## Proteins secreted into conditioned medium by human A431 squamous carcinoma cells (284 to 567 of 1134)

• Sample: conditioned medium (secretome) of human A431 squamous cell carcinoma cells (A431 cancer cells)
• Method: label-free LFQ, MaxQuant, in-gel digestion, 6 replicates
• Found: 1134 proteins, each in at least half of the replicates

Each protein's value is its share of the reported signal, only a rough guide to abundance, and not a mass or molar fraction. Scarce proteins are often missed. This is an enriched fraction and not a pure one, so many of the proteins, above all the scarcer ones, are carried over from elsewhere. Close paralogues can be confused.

• RPL5 – Large ribosomal subunit protein uL18; 470 ppm
• HLA-C – HLA class I histocompatibility antigen, C alpha chain; 470 ppm
• NASP – Nuclear autoantigenic sperm protein; 470 ppm
• SPTAN1 – Spectrin alpha chain, non-erythrocytic 1; 470 ppm
• XRCC5 – X-ray repair cross-complementing protein 5; 470 ppm
• CACYBP – Calcyclin-binding protein; 470 ppm
• FH – Fumarate hydratase, mitochondrial; 460 ppm
• ARPC4 – Actin-related protein 2/3 complex subunit 4; 460 ppm
• EIF3B – Eukaryotic translation initiation factor 3 subunit B; 460 ppm
• AKR1B1 – Aldo-keto reductase family 1 member B1; 460 ppm
• PAICS – Bifunctional phosphoribosylaminoimidazole carboxylase/phosphoribosylaminoimidazole succinocarboxamide synthetase; 460 ppm
• HMGB1/HMGB1P1 – High mobility group protein B1; 450 ppm
• SORL1 – Sortilin-related receptor; 440 ppm
• MINPP1 – Multiple inositol polyphosphate phosphatase 1; 440 ppm
• DSC2 – Desmocollin-2; 440 ppm
• PPT1 – Palmitoyl-protein thioesterase 1; 430 ppm
• ST13P4/ST13 – Putative protein FAM10A4; 430 ppm
• HSP90AB2P – Putative heat shock protein HSP 90-beta 2; 430 ppm
• KRT10 – Keratin, type I cytoskeletal 10; 430 ppm
• HNRNPC – Heterogeneous nuclear ribonucleoproteins C1/C2; 430 ppm
• LAMB2 – Laminin subunit beta-2; 430 ppm
• OTUB1 – Ubiquitin thioesterase OTUB1; 430 ppm
• RPS12 – Small ribosomal subunit protein eS12; 420 ppm
• AHSA1 – Activator of 90 kDa heat shock protein ATPase homolog 1; 420 ppm
• EFHD2 – EF-hand domain-containing protein D2; 420 ppm
• TPP2 – Tripeptidyl-peptidase 2; 420 ppm
• NUDT5 – ADP-sugar pyrophosphatase; 420 ppm
• AXL – Tyrosine-protein kinase receptor UFO; 420 ppm
• PLXNB2 – Plexin-B2; 420 ppm
• MTHFD1 – C-1-tetrahydrofolate synthase, cytoplasmic; 420 ppm
• OLFM4 – Olfactomedin-4; 420 ppm
• ALDH1A3 – Retinaldehyde dehydrogenase 3; 410 ppm
• NARS1 – Asparagine--tRNA ligase, cytoplasmic; 410 ppm
• PTBP1 – Polypyrimidine tract-binding protein 1; 410 ppm
• PTPRK – Receptor-type tyrosine-protein phosphatase kappa; 410 ppm
• XRCC6 – X-ray repair cross-complementing protein 6; 410 ppm
• SERPINB13 – Serpin B13; 410 ppm
• COTL1 – Coactosin-like protein; 410 ppm
• PDIA6 – Protein disulfide-isomerase A6; 410 ppm
• HARS1 – Histidine--tRNA ligase, cytoplasmic; 400 ppm
• LAP3 – Cytosol aminopeptidase; 400 ppm
• AHNAK – Neuroblast differentiation-associated protein AHNAK; 400 ppm
• IGF2R – Cation-independent mannose-6-phosphate receptor; 400 ppm
• TXN – Thioredoxin; 400 ppm
• ASS1 – Argininosuccinate synthase; 400 ppm
• PPP2R1A – Serine/threonine-protein phosphatase 2A 65 kDa regulatory subunit A alpha isoform; 390 ppm
• LAMA3 – Laminin subunit alpha-3; 390 ppm
• ATP1A1 – Sodium/potassium-transporting ATPase subunit alpha-1; 390 ppm
• PSMA2 – Proteasome subunit alpha type-2; 390 ppm
• RARS1 – Arginine--tRNA ligase, cytoplasmic; 380 ppm
• TPP1 – Tripeptidyl-peptidase 1; 380 ppm
• TXNRD1 – Thioredoxin reductase 1, cytoplasmic; 380 ppm
• NAP1L1 – Nucleosome assembly protein 1-like 1; 380 ppm
• TLN1 – Talin-1; 380 ppm
• SMYD5 – Protein-lysine N-trimethyltransferase SMYD5; 380 ppm, detected in 5 of 6
• ADSS2 – Adenylosuccinate synthetase isozyme 2; 380 ppm
• GAS6 – Growth arrest-specific protein 6; 380 ppm
• UBE2N – Ubiquitin-conjugating enzyme E2 N; 380 ppm
• ARPC2 – Actin-related protein 2/3 complex subunit 2; 380 ppm
• GARS1 – Glycine--tRNA ligase; 380 ppm
• APEH – Acylamino-acid-releasing enzyme; 370 ppm
• CTNNA1 – Catenin alpha-1; 370 ppm
• GALNT2 – Polypeptide N-acetylgalactosaminyltransferase 2; 370 ppm
• DSTN – Destrin; 370 ppm
• DDR1 – Epithelial discoidin domain-containing receptor 1; 370 ppm
• CORO1C – Coronin-1C; 370 ppm
• LMAN2 – Vesicular integral-membrane protein VIP36; 370 ppm
• EXT2 – Exostosin-2; 360 ppm
• HSPE1 – 10 kDa heat shock protein, mitochondrial; 360 ppm
• USP14 – Ubiquitin carboxyl-terminal hydrolase 14; 360 ppm
• AKR1A1 – Aldo-keto reductase family 1 member A1; 360 ppm
• PSMB5 – Proteasome subunit beta type-5; 360 ppm
• DARS1 – Aspartate--tRNA ligase, cytoplasmic; 360 ppm
• MTAP – Purine nucleoside phosphorylase; 360 ppm
• GCLC – Glutamate--cysteine ligase catalytic subunit; 360 ppm
• SPTBN1 – Spectrin beta chain, non-erythrocytic 1; 350 ppm
• YWHAH – 14-3-3 protein eta; 350 ppm
• RPS3 – Small ribosomal subunit protein uS3; 350 ppm
• PSMB3 – Proteasome subunit beta type-3; 350 ppm
• SORD – Sorbitol dehydrogenase; 340 ppm
• ERAP1 – Endoplasmic reticulum aminopeptidase 1; 340 ppm
• DUT – Deoxyuridine 5'-triphosphate nucleotidohydrolase, mitochondrial; 340 ppm
• HYOU1 – Hypoxia up-regulated protein 1; 340 ppm
• CNDP2 – Cytosolic non-specific dipeptidase; 340 ppm
• PGLS – 6-phosphogluconolactonase; 340 ppm
• RNH1 – Ribonuclease inhibitor; 340 ppm
• PRDX5 – Peroxiredoxin-5, mitochondrial; 340 ppm
• HDGF – Hepatoma-derived growth factor; 340 ppm
• LMNB1 – Lamin-B1; 340 ppm
• TAGLN2 – Transgelin-2; 330 ppm
• PLOD2 – Procollagen-lysine,2-oxoglutarate 5-dioxygenase 2; 330 ppm
• HNRNPL – Heterogeneous nuclear ribonucleoprotein L; 330 ppm
• RDX – Radixin; 330 ppm
• PRPF19 – Pre-mRNA-processing factor 19; 330 ppm
• NECTIN1 – Nectin-1; 330 ppm
• GGCT – Gamma-glutamylcyclotransferase; 330 ppm
• MAGOHB/MAGOH – Protein mago nashi homolog 2; 330 ppm
• GBA1 – Lysosomal acid glucosylceramidase; 330 ppm
• CAPN1 – Calpain-1 catalytic subunit; 330 ppm
• SERPINB6 – Serpin B6; 330 ppm
• SDC4 – Syndecan-4; 330 ppm
• CSTB – Cystatin-B; 320 ppm
• H3C15 – Histone H3.2; 320 ppm
• FSTL1 – Follistatin-related protein 1; 320 ppm
• CADM4 – Cell adhesion molecule 4; 320 ppm
• AK2 – Adenylate kinase 2, mitochondrial; 320 ppm
• HNRNPAB – Heterogeneous nuclear ribonucleoprotein A/B; 320 ppm
• GLA – Alpha-galactosidase A; 320 ppm
• PSMB8 – Proteasome subunit beta type-8; 320 ppm
• OLA1 – Obg-like ATPase 1; 320 ppm
• DLD – Dihydrolipoyl dehydrogenase, mitochondrial; 310 ppm
• RUVBL1 – RuvB-like 1; 310 ppm
• MAT2B – Methionine adenosyltransferase 2 subunit beta; 310 ppm
• KLK6 – Kallikrein-6; 310 ppm
• MAPRE1 – Microtubule-associated protein RP/EB family member 1; 310 ppm
• API5 – Apoptosis inhibitor 5; 310 ppm
• RUVBL2 – RuvB-like 2; 310 ppm
• PARP1 – Poly [ADP-ribose] polymerase 1; 310 ppm
• CTSA – Lysosomal protective protein; 300 ppm
• HPRT1 – Hypoxanthine-guanine phosphoribosyltransferase; 300 ppm
• EXT1 – Exostosin-1; 300 ppm
• LGALS3 – Galectin-3; 300 ppm
• G3BP1 – Ras GTPase-activating protein-binding protein 1; 300 ppm
• MAN2A1 – Alpha-mannosidase 2; 300 ppm
• ME1 – NADP-dependent malic enzyme; 300 ppm
• CTSL – Procathepsin L; 300 ppm
• GLRX3 – Glutaredoxin-3; 300 ppm
• CPOX – Oxygen-dependent coproporphyrinogen-III oxidase, mitochondrial; 300 ppm
• PDCD6IP – Programmed cell death 6-interacting protein; 290 ppm
• ULBP2/RAET1L – UL16-binding protein 2; 290 ppm
• HNRNPH1/HNRNPH2 – Heterogeneous nuclear ribonucleoprotein H; 290 ppm
• DDAH1 – N(G),N(G)-dimethylarginine dimethylaminohydrolase 1; 290 ppm
• HMGCS1 – Hydroxymethylglutaryl-CoA synthase, cytoplasmic; 290 ppm
• HNRNPU – Heterogeneous nuclear ribonucleoprotein U; 290 ppm
• C1S – Complement C1s subcomponent; 290 ppm
• PPP1CA – Serine/threonine-protein phosphatase PP1-alpha catalytic subunit; 290 ppm
• IGFBP3 – Insulin-like growth factor-binding protein 3; 290 ppm
• SND1 – Staphylococcal nuclease domain-containing protein 1; 290 ppm
• PRKCSH – Glucosidase 2 subunit beta; 290 ppm
• SNRPD1 – Small nuclear ribonucleoprotein Sm D1; 290 ppm
• PSME1 – Proteasome activator complex subunit 1; 280 ppm
• ESD – S-formylglutathione hydrolase; 280 ppm
• PSMB2 – Proteasome subunit beta type-2; 280 ppm
• VPS35 – Vacuolar protein sorting-associated protein 35; 280 ppm
• THOP1 – Thimet oligopeptidase; 280 ppm
• QARS1 – Glutamine--tRNA ligase; 270 ppm
• GAA – Lysosomal alpha-glucosidase; 270 ppm
• COPA – Coatomer subunit alpha; 270 ppm
• TSN – Translin; 270 ppm
• RBMX – RNA-binding motif protein, X chromosome; 270 ppm
• SARS1 – Serine--tRNA ligase, cytoplasmic; 270 ppm
• DHX9 – ATP-dependent RNA helicase A; 270 ppm
• ACTR2 – Actin-related protein 2; 270 ppm
• GART – Trifunctional purine biosynthetic protein adenosine-3; 270 ppm
• ATP6AP1 – V-type proton ATPase subunit S1; 260 ppm
• PAM – Peptidyl-glycine alpha-amidating monooxygenase; 260 ppm
• KYAT3 – Kynurenine--oxoglutarate transaminase 3; 260 ppm
• PSMB7 – Proteasome subunit beta type-7; 260 ppm
• RAB11B/RAB11A – Ras-related protein Rab-11B; 260 ppm
• ERP44 – Endoplasmic reticulum resident protein 44; 260 ppm
• EPPK1 – Epiplakin; 260 ppm
• B4GAT1 – Beta-1,4-glucuronyltransferase 1; 260 ppm
• SUPT16H – FACT complex subunit SPT16; 260 ppm
• JUP – Junction plakoglobin; 260 ppm
• TTLL12 – Tubulin--tyrosine ligase-like protein 12; 260 ppm
• PSMB6 – Proteasome subunit beta type-6; 250 ppm
• LGALS1 – Galectin-1; 250 ppm
• AARS1 – Alanine--tRNA ligase, cytoplasmic; 250 ppm
• CBX3 – Chromobox protein homolog 3; 250 ppm
• PYGB – Glycogen phosphorylase, brain form; 250 ppm
• CYRIB – CYFIP-related Rac1 interactor B; 250 ppm
• ADGRG6 – Adhesion G-protein coupled receptor G6; 250 ppm
• KRT9 – Keratin, type I cytoskeletal 9; 250 ppm
• SEPTIN2 – Septin-2; 250 ppm
• BMP1 – Bone morphogenetic protein 1; 250 ppm
• ADH5 – Alcohol dehydrogenase class-3; 240 ppm
• EPRS1 – Bifunctional glutamate/proline--tRNA ligase; 240 ppm
• AP1B1 – AP-1 complex subunit beta-1; 240 ppm
• PSMB4 – Proteasome subunit beta type-4; 240 ppm
• GCLM – Glutamate--cysteine ligase regulatory subunit; 240 ppm
• KPNA2 – Importin subunit alpha-1; 240 ppm
• ATP6V1A – V-type proton ATPase catalytic subunit A; 240 ppm
• PSMD2 – 26S proteasome non-ATPase regulatory subunit 2; 240 ppm
• PGM2 – Phosphopentomutase; 240 ppm
• NUDC – Nuclear migration protein nudC; 240 ppm
• PDLIM1 – PDZ and LIM domain protein 1; 240 ppm
• TRIM28 – Transcription intermediary factor 1-beta; 240 ppm
• WARS1 – Tryptophan--tRNA ligase, cytoplasmic; 240 ppm
• SERPINH1 – Serpin H1; 240 ppm
• PITPNB – Phosphatidylinositol transfer protein beta isoform; 230 ppm
• ACO1 – Cytoplasmic aconitate hydratase; 230 ppm
• EIF3L – Eukaryotic translation initiation factor 3 subunit L; 230 ppm
• ERP29 – Endoplasmic reticulum resident protein 29; 230 ppm
• ANP32A – Acidic leucine-rich nuclear phosphoprotein 32 family member A; 230 ppm
• GMPS – GMP synthase [glutamine-hydrolyzing]; 230 ppm
• NUDT21 – Cleavage and polyadenylation specificity factor subunit 5; 230 ppm
• SNRPD3 – Small nuclear ribonucleoprotein Sm D3; 230 ppm
• ETF1 – Eukaryotic peptide chain release factor subunit 1; 230 ppm
• FUBP1 – Far upstream element-binding protein 1; 220 ppm
• SIAE – Sialate O-acetylesterase; 220 ppm
• CAD – Multifunctional protein CAD; 220 ppm
• SERPINE1 – Plasminogen activator inhibitor 1; 220 ppm
• SIL1 – Nucleotide exchange factor SIL1; 220 ppm
• KRT5 – Keratin, type II cytoskeletal 5; 220 ppm
• HNRNPR – Heterogeneous nuclear ribonucleoprotein R; 210 ppm
• EFNB1 – Ephrin-B1; 210 ppm
• STC2 – Stanniocalcin-2; 210 ppm
• UBE2I – SUMO-conjugating enzyme UBC9; 210 ppm
• GNPDA1 – Glucosamine-6-phosphate deaminase 1; 210 ppm
• PAFAH1B1 – Platelet-activating factor acetylhydrolase IB subunit beta; 210 ppm
• IPO7 – Importin-7; 210 ppm
• TPT1 – Translationally-controlled tumor protein; 210 ppm
• MAN1B1 – Endoplasmic reticulum mannosyl-oligosaccharide 1,2-alpha-mannosidase; 210 ppm
• PRDX3 – Thioredoxin-dependent peroxide reductase, mitochondrial; 210 ppm
• HK1 – Hexokinase-1; 200 ppm
• LANCL2 – LanC-like protein 2; 200 ppm
• OSMR – Oncostatin-M-specific receptor subunit beta; 200 ppm
• ANP32B – Acidic leucine-rich nuclear phosphoprotein 32 family member B; 200 ppm
• GLOD4 – Glyoxalase domain-containing protein 4; 200 ppm
• COPB2 – Coatomer subunit beta'; 200 ppm
• PSPH – Phosphoserine phosphatase; 200 ppm
• RPL30 – Large ribosomal subunit protein eL30; 200 ppm
• SYNE1 – Nesprin-1; 200 ppm, detected in 3 of 6
• TMEM132A – Transmembrane protein 132A; 190 ppm
• GLUD1/GLUD2 – Glutamate dehydrogenase 1, mitochondrial; 190 ppm
• TXNDC5 – Thioredoxin domain-containing protein 5; 190 ppm
• PCBP2 – Poly(rC)-binding protein 2; 190 ppm
• RCN1 – Reticulocalbin-1; 190 ppm
• PCMT1 – Protein-L-isoaspartate(D-aspartate) O-methyltransferase; 190 ppm
• RPS16 – Small ribosomal subunit protein uS9; 190 ppm
• NIT2 – Omega-amidase NIT2; 190 ppm
• AIFM1 – Apoptosis-inducing factor 1, mitochondrial; 190 ppm
• CHST14 – Carbohydrate sulfotransferase 14; 190 ppm
• EIF2S1 – Eukaryotic translation initiation factor 2 subunit 1; 180 ppm
• LRRC59 – Leucine-rich repeat-containing protein 59; 180 ppm
• BUB3 – Mitotic checkpoint protein BUB3; 180 ppm
• GDI1 – Rab GDP dissociation inhibitor alpha; 180 ppm
• NACA – Nascent polypeptide-associated complex subunit alpha; 180 ppm
• RBBP7 – Histone-binding protein RBBP7; 180 ppm, detected in 5 of 6
• KHSRP – Far upstream element-binding protein 2; 180 ppm
• PSMD5 – 26S proteasome non-ATPase regulatory subunit 5; 180 ppm
• PCDH1 – Protocadherin-1; 180 ppm
• KRT8 – Keratin, type II cytoskeletal 8; 180 ppm
• CKMT1A – Creatine kinase U-type, mitochondrial; 180 ppm
• DKK3 – Dickkopf-related protein 3; 180 ppm
• NT5DC1 – 5'-nucleotidase domain-containing protein 1; 180 ppm
• TBCA – Tubulin-specific chaperone A; 180 ppm
• S100A11 – Protein S100-A11; 180 ppm
• CCN1 – CCN family member 1; 180 ppm
• ADSL – Adenylosuccinate lyase; 180 ppm
• CNBP – CCHC-type zinc finger nucleic acid binding protein; 180 ppm
• ARPC1A – Actin-related protein 2/3 complex subunit 1A; 180 ppm
• TRIM29 – Tripartite motif-containing protein 29; 180 ppm, detected in 5 of 6
• GALNT5 – Polypeptide N-acetylgalactosaminyltransferase 5; 170 ppm
• NQO1 – NAD(P)H dehydrogenase [quinone] 1; 170 ppm
• GNS – N-acetylglucosamine-6-sulfatase; 170 ppm
• PSME2 – Proteasome activator complex subunit 2; 170 ppm
• ANXA1 – Annexin A1; 170 ppm
• PFAS – Phosphoribosylformylglycinamidine synthase; 170 ppm
• EIF3A – Eukaryotic translation initiation factor 3 subunit A; 170 ppm
• RAB1B/RAB1A/RAB1C – Ras-related protein Rab-1B; 170 ppm
• NONO – Non-POU domain-containing octamer-binding protein; 170 ppm
• ACAT2 – Acetyl-CoA acetyltransferase, cytosolic; 170 ppm
• QSOX2 – Sulfhydryl oxidase 2; 170 ppm
• UGP2 – UTP--glucose-1-phosphate uridylyltransferase; 170 ppm
• RANBP1 – Ran-specific GTPase-activating protein; 170 ppm
• SF3A1 – Splicing factor 3A subunit 1; 170 ppm
• SSB – Lupus La protein; 170 ppm
• ADK – Adenosine kinase; 170 ppm
• OAF – Out at first protein homolog; 170 ppm
• IL1RAP – Interleukin-1 receptor accessory protein; 170 ppm
• SEMA3F – Semaphorin-3F; 170 ppm
• ACTR1A/ACTR1B – Alpha-centractin; 160 ppm
• GALNT7 – N-acetylgalactosaminyltransferase 7; 160 ppm
• B4GALT1 – Beta-1,4-galactosyltransferase 1; 160 ppm
• CD9 – CD9 antigen; 160 ppm
• FKBP1A – Peptidyl-prolyl cis-trans isomerase FKBP1A; 160 ppm, detected in 5 of 6
• PPP2CA – Serine/threonine-protein phosphatase 2A catalytic subunit alpha isoform; 160 ppm
• BPNT1 – 3'(2'),5'-bisphosphate nucleotidase 1; 160 ppm
• CFI – Complement factor I; 160 ppm
• RAD23B – UV excision repair protein RAD23 homolog B; 160 ppm
• HINT1 – Adenosine 5'-monophosphoramidase HINT1; 160 ppm, detected in 5 of 6
• NAGLU – Alpha-N-acetylglucosaminidase; 160 ppm
• PRDX4 – Peroxiredoxin-4; 160 ppm